Title: Ubiquitin-protein ligase E3C (Ube3c) in Rattus norvegicus

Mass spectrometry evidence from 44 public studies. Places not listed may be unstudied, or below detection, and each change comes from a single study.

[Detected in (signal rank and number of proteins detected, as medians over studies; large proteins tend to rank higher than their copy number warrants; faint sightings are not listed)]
  frontal cortex	no. 960 of 5800 (2 studies, 870 to 1100)
  RCS cells	no. 880 of 3400 (1 study)
  INS-1E cells	no. 1400 of 6300 (2 studies, 1300 to 1500)
  trigeminal ganglion	no. 1300 of 4800 (1 study)
  spinal cord	no. 1600 of 6700 (2 studies, 1200 to 1900)
  cultured neuronal cells	no. 1600 of 6300 (1 study)
  heart primordium	no. 1800 of 7200 (1 study)
  primitive heart tube	no. 1800 of 7100 (1 study)
  INS-1 cells	no. 1600 of 5000 (1 study)
  neurointermediate lobe of pituitary	no. 2100 of 7400 (2 studies)
  nucleus accumbens	no. 2200 of 5900 (2 studies, 1700 to 2700)
  hippocampus	no. 2200 of 5600 (5 studies, 1200 to 4500)
  cardiac fibroblasts	no. 1600 of 2800 (1 study)
  cardiomyocytes	no. 2000 of 4200 (2 studies, 1800 to 2200)
  PC12 cells	no. 2000 of 3700 (2 studies, 1600 to 2300)
  heart	no. 2600 of 6400 (3 studies, 2500 to 3800)
  NR8383 cells	no. 2500 of 6000 (1 study)
  testis	no. 2600 of 5600 (1 study)
  kidney	no. 3000 of 7300 (3 studies, 2900 to 4300)
  cortical neurons	no. 2400 of 4700 (1 study)
  brain	no. 2800 of 6100 (2 studies, 2400 to 3300)
  astrocytes	no. 2300 of 3700 (1 study)
  medial amygdala	no. 2500 of 4500 (1 study)
  cerebellar white matter	no. 2700 of 4900 (1 study)
  neocortex	no. 2200 of 3300 (1 study)
  left atrium	no. 3000 of 5600 (1 study)
  lung	no. 3500 of 7600 (2 studies, 2800 to 4100)
  liver	no. 2600 of 4300 (4 studies, 1200 to 2800)
  right atrium	no. 3100 of 5700 (1 study)
  bone marrow mesenchymal stromal cells	no. 3700 of 7300 (1 study)
  left ventricle	no. 3200 of 5400 (1 study)
  right ventricle	no. 3200 of 5300 (1 study)
  medial prefrontal cortex	no. 3000 of 4500 (1 study)
  submandibular gland	no. 3100 of 4700 (1 study)
  cerebellum molecular layer	no. 3400 of 5100 (1 study)
  kidney tubules	no. 4100 of 5900 (1 study)

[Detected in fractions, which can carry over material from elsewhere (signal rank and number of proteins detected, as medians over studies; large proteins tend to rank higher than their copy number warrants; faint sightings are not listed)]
  INS-1E cells, cytoplasm	no. 870 of 6800 (1 study)
  frontal cortex, synaptosomes	no. 940 of 6700 (1 study)
  L6 myoblasts, membranes	no. 1200 of 6200 (1 study)

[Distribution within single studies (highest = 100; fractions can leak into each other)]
  fractions of INS-1E cells: cytoplasm 100, whole 42, membranes 11, nucleus 4

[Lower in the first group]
  cryoapplication spinal cord injury site vs intact (15 h) [spinal cord of adult Sprague-Dawley rats]: 1.8x (n=2)

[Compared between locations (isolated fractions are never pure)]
  cytoplasm vs total lysate [Rattus norvegicus INS-1E cells]: 1.8x higher (n=3)
  membrane fraction vs total lysate [Rattus norvegicus INS-1E cells]: 4.5x lower (n=3)
  nucleus vs total lysate [Rattus norvegicus INS-1E cells]: 9.6x lower (n=3)